# Proteins co-purifying with V5-Pdr3 from yeast under mitochondrial import stress

V5-tagged Pdr3, a transcription factor of the mitochondrial stress response, was immunoprecipitated with anti-V5 beads from yeast overexpressing PSD1 to impair mitochondrial protein import. Control pull-downs used cells expressing Pdr3 without a V5 tag under the same stress.

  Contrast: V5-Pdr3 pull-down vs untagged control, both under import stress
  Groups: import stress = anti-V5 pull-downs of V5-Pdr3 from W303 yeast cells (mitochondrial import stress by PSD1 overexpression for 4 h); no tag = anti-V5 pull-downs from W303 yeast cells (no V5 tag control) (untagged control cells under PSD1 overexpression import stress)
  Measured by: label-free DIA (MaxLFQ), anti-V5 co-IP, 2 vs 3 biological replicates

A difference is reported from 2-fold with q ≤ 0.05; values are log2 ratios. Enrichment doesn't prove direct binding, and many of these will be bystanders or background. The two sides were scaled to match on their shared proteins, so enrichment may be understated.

Of 727 proteins compared, 112 were enriched.

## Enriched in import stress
  PDR3 (Transcription factor PDR3) [P33200]  +9.5, 2/2 agree
  YET1 (Endoplasmic reticulum transmembrane protein 1) [P35723]  +3.9, 2/2 agree
  CEX1 (Cytoplasmic export protein 1) [Q12453]  +2.9, 2/2 agree
  PNT1 (Pentamidine resistance factor, mitochondrial) [P38969]  +2.7, 2/2 agree
  ERV25 (Endoplasmic reticulum vesicle protein 25) [P54837]  +2.7, 2/2 agree
  MGR1 (Mitochondrial inner membrane i-AAA protease supercomplex subunit MGR1) [P25573]  +2.6, 2/2 agree
  RTN1 (Reticulon-like protein 1) [Q04947]  +2.6, 2/2 agree
  COY1 (Protein CASP) [P34237]  +2.6, 2/2 agree
  CDC39 (General negative regulator of transcription subunit 1) [P25655]  +2.5, 2/2 agree
  HFD1 (Fatty aldehyde dehydrogenase HFD1) [Q04458]  +2.4, 2/2 agree
  STE24 (CAAX prenyl protease 1) [P47154]  +2.4, 2/2 agree
  SCT1 (Glycerol-3-phosphate O-acyltransferase 1) [P32784]  +2.3, 2/2 agree
  IVY1 (Protein IVY1) [Q04934]  +2.3, 2/2 agree
  MIC10 (MICOS complex subunit MIC10) [Q96VH5]  +2.3, 2/2 agree
  GSF2 (Glucose-signaling factor 2) [Q04697]  +2.2, 2/2 agree
  BBC1 (Myosin tail region-interacting protein MTI1) [P47068]  +2.2, 2/2 agree
  CDC48 (Cell division control protein 48) [P25694]  +2.1, 2/2 agree
  YEL043W (Uncharacterized protein YEL043W) [P32618]  +2.1, 2/2 agree
  SEC7 (ADP-ribosylation factor guanine nucleotide-exchange factor SEC7) [P11075]  +2.1, 2/2 agree
  YPK1 (Serine/threonine-protein kinase YPK1) [P12688]  +2.1, 2/2 agree
  YET3 (Endoplasmic reticulum transmembrane protein 3) [Q07451]  +2.0, 2/2 agree
  MDL1 (ATP-dependent permease MDL1, mitochondrial) [P33310]  +2.0, 2/2 agree
  TPO3 (Polyamine transporter 3) [Q06451]  +2.0, 2/2 agree
  MPM1 (Mitochondrial peculiar membrane protein 1) [P40364]  +2.0, 2/2 agree
  COT1 (Vacuolar zinc transporter COT1) [P32798]  +2.0, 2/2 agree
  YNL115C (Uncharacterized vacuolar membrane protein YNL115C) [P53925]  +1.9, 2/2 agree
  CRM1 (Exportin-1) [P30822]  +1.9, 2/2 agree
  IDH1 (Isocitrate dehydrogenase [NAD] subunit 1, mitochondrial) [P28834]  +1.9, 2/2 agree
  SPF1 (Endoplasmic reticulum transmembrane helix translocase) [P39986]  +1.8, 2/2 agree
  DFM1 (DER1-like family member protein 1) [Q12743]  +1.8, 2/2 agree
  SMC2 (Structural maintenance of chromosomes protein 2) [P38989]  +1.8, 2/2 agree
  VPS1 (Vacuolar protein sorting-associated protein 1) [P21576]  +1.8, 2/2 agree
  ACO1 (Aconitate hydratase, mitochondrial) [P19414]  +1.8, 2/2 agree
  POR1 (Non-selective voltage-gated ion channel 1) [P04840]  +1.7, 2/2 agree
  MIR1 (Mitochondrial phosphate carrier protein) [P23641]  +1.7, 2/2 agree
  RPB2 (DNA-directed RNA polymerase II subunit RPB2) [P08518]  +1.7, 2/2 agree
  AHA1 (Hsp90 co-chaperone AHA1) [Q12449]  +1.7, 2/2 agree
  GCN1 (eIF-2-alpha kinase activator GCN1) [P33892]  +1.6, 2/2 agree
  GRX7 (Monothiol glutaredoxin-7) [P38068]  +1.6, 2/2 agree
  CBP4 (Assembly factor CBP4) [P37267]  +1.6, 2/2 agree
  OLE1 (Acyl-CoA desaturase 1) [P21147]  +1.6, 2/2 agree
  TCB3 (Tricalbin-3) [Q03640]  +1.6, 2/2 agree
  PET10 (Protein PET10) [P36139]  +1.6, 2/2 agree
  MCM4 (DNA replication licensing factor MCM4) [P30665]  +1.6, 2/2 agree
  MRP4 (Small ribosomal subunit protein uS2m) [P32902]  +1.6, 2/2 agree
  RRT8 (Outer spore wall protein RRT8) [Q08219]  +1.6, 2/2 agree
  PDI1 (Protein disulfide-isomerase) [P17967]  +1.5, 2/2 agree
  RPN7 (26S proteasome regulatory subunit RPN7) [Q06103]  +1.5, 2/2 agree
  NIP1 (Eukaryotic translation initiation factor 3 subunit C) [P32497]  +1.5, 2/2 agree
  RAS2 (Ras-like protein 2) [P01120]  +1.5, 2/2 agree
  CCT8 (T-complex protein 1 subunit theta) [P47079]  +1.5, 2/2 agree
  SEC16 (COPII coat assembly protein SEC16) [P48415]  +1.5, 2/2 agree
  PMR1 (Calcium-transporting ATPase 1) [P13586]  +1.5, 2/2 agree
  GVP36 (Protein GVP36) [P40531]  +1.5, 2/2 agree
  POM33 (Pore membrane protein of 33 kDa) [Q12164]  +1.5, 2/2 agree
  GLO3 (ADP-ribosylation factor GTPase-activating protein GLO3) [P38682]  +1.5, 2/2 agree
  BEM1 (Bud emergence protein 1) [P29366]  +1.4, 2/2 agree
  ARP2 (Actin-related protein 2) [P32381]  +1.4, 2/2 agree
  LAP3 (Cysteine proteinase 1, mitochondrial) [Q01532]  +1.4, 2/2 agree
  TIF35 (Eukaryotic translation initiation factor 3 subunit G) [Q04067]  +1.4, 2/2 agree
  BGL2 (Glucan 1,3-beta-glucosidase) [P15703]  +1.3, 2/2 agree
  RRP5 (rRNA biogenesis protein RRP5) [Q05022]  +1.3, 2/2 agree
  GPA2 (Guanine nucleotide-binding protein alpha-2 subunit) [P10823]  +1.3, 2/2 agree
  TUP1 (General transcriptional corepressor TUP1) [P16649]  +1.3, 2/2 agree
  SSO2 (Protein SSO2) [P39926]  +1.3, 2/2 agree
  RPG1 (Eukaryotic translation initiation factor 3 subunit A) [P38249]  +1.3, 2/2 agree
  TCB1 (Tricalbin-1) [Q12466]  +1.3, 2/2 agree
  STH1 (Nuclear protein STH1/NPS1) [P32597]  +1.3, 2/2 agree
  OAC1 (Mitochondrial oxaloacetate transport protein) [P32332]  +1.3, 2/2 agree
  GAL2 (Galactose transporter) [P13181]  +1.3, 2/2 agree
  CIT1 (Citrate synthase, mitochondrial) [P00890]  +1.3, 2/2 agree
  YTA12 (Mitochondrial inner membrane m-AAA protease component YTA12) [P40341]  +1.2, 2/2 agree
  TEF4 (Elongation factor 1-gamma 2) [P36008]  +1.2, 2/2 agree
  MIC12 (MICOS complex subunit MIC12) [P38341]  +1.2, 2/2 agree
  TCP1 (T-complex protein 1 subunit alpha) [P12612]  +1.2, 2/2 agree
  SSC1 (Import motor subunit, mitochondrial) [P0CS90]  +1.1, 2/2 agree
  GGC1 (Mitochondrial GTP/GDP carrier protein 1) [P38988]  +1.1, 2/2 agree
  PFK1 (ATP-dependent 6-phosphofructokinase subunit alpha) [P16861]  +1.1, 2/2 agree
  GPM1 (Phosphoglycerate mutase 1) [P00950]  +1.1, 2/2 agree
  SSZ1 (Ribosome-associated complex subunit SSZ1) [P38788]  +1.1, 2/2 agree
  HSC82 (ATP-dependent molecular chaperone HSC82) [P15108]  +1.1, 2/2 agree
  PRT1 (Eukaryotic translation initiation factor 3 subunit B) [P06103]  +1.1, 2/2 agree
  GFA1 (Glutamine--fructose-6-phosphate aminotransferase [isomerizing]) [P14742]  +1.1, 2/2 agree
  HSP60 (Heat shock protein 60, mitochondrial) [P19882]  +1.1, 2/2 agree
  YEF3 (Elongation factor 3A) [P16521]  +1.0, 2/2 agree
  VMA2 (V-type proton ATPase subunit B) [P16140]  +1.0, 2/2 agree
  YHR020W (Putative proline--tRNA ligase YHR020W) [P38708]  +1.0, 2/2 agree

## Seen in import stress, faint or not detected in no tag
  MGE1 (GrpE protein homolog, mitochondrial) [P38523]  2/2 replicates
  YMR209C (Uncharacterized protein YMR209C) [Q03648]  2/2 replicates
  YSC83 (UPF0744 protein YSC83) [P32792]  2/2 replicates
  YBL059W (Uncharacterized protein YBL059W) [P34224]  2/2 replicates
  GET4 (Golgi to ER traffic protein 4) [Q12125]  2/2 replicates
  PDR5 (Pleiotropic ABC efflux transporter of multiple drugs) [P33302]  2/2 replicates
  ETT1 (Enhancer of translation termination 1) [Q08421]  2/2 replicates
  MNT3 (Alpha-1,3-mannosyltransferase MNT3) [P40549]  2/2 replicates
  ASG1 (Activator of stress genes 1) [P40467]  2/2 replicates
  PTC3 (Protein phosphatase 2C homolog 3) [P34221]  2/2 replicates
  YDR476C (Uncharacterized protein YDR476C) [Q03362]  2/2 replicates
  KRE2 (Glycolipid 2-alpha-mannosyltransferase) [P27809]  2/2 replicates
  MPP10 (U3 small nucleolar RNA-associated protein MPP10) [P47083]  2/2 replicates
  COX11 (Cytochrome c oxidase assembly protein COX11, mitochondrial) [P19516]  2/2 replicates
  CCT6 (T-complex protein 1 subunit zeta) [P39079]  2/2 replicates
  SNQ2 (Protein SNQ2) [P32568]  2/2 replicates
  CWH41 (Mannosyl-oligosaccharide glucosidase) [P53008]  2/2 replicates
  CTR9 (RNA polymerase-associated protein CTR9) [P89105]  2/2 replicates
  YNR040W (Uncharacterized protein YNR040W) [P53736]  2/2 replicates
  SDS22 (Protein phosphatase 1 regulatory subunit SDS22) [P36047]  2/2 replicates
  PEX30 (Peroxisomal membrane protein PEX30) [Q06169]  2/2 replicates
  PSE1 (Importin subunit beta-3) [P32337]  2/2 replicates
  LCB3 (Dihydrosphingosine 1-phosphate phosphatase LCB3) [P47013]  2/2 replicates
  CCR4 (CCR4-Not complex 3'-5'-exoribonuclease subunit Ccr4) [P31384]  2/2 replicates
  CDC24 (Cell division control protein 24) [P11433]  2/2 replicates

Mge1, the mitochondrial co-chaperone proposed to signal import stress to Pdr3, is detected only in V5-Pdr3 pull-downs. The CCR4-NOT subunit CDC39 and the exportin CRM1 are also enriched. Many other enriched proteins are ER and mitochondrial membrane proteins, which may co-purify through membrane fragments rather than by direct binding.